## Supervillin, isoform AE (Svil) in Drosophila melanogaster

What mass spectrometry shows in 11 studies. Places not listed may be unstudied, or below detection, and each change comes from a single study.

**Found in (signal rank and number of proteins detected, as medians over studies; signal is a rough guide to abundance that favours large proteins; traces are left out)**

testis; #980 of 5700 (1 study)
midgut; #690 of 1900 (2 studies, 200 to 1200)
head; #2600 of 5300 (3 studies, 1700 to 2700)
prepupa; #3200 of 6900 (1 study)
larva; #2900 of 5100 (2 studies, 2900 to 3000)

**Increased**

POLγ exonuclease-deficient mtDNA mutator vs tamas wild-type control [whole third instar Drosophila melanogaster larvae]: 1.6x (n=4)

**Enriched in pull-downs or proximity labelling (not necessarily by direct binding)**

meta-loop anchor L34_A39 DNA vs control DNA pull-down [DNA pull-downs of in vitro assembled chromatin from Drosophila melanogaster embryo extract incubated with adult head nuclear extract]: 2.2x (n=3)
TurboID-Cmb vs control lacking Cmb [streptavidin pull-downs of the detergent-insoluble fraction from Drosophila S2 cells]: quantified only in TurboID-Cmb (n=3)
Cmb:GFP with GFP nanobody-TurboID vs flies without Cmb:GFP [streptavidin pull-downs from testes lysates of Drosophila expressing GFP nanobody-TurboID]: 7.2x (n=3)

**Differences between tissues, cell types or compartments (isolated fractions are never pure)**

jump muscle vs flight muscle [Drosophila melanogaster]: 1.3x lower (n=2)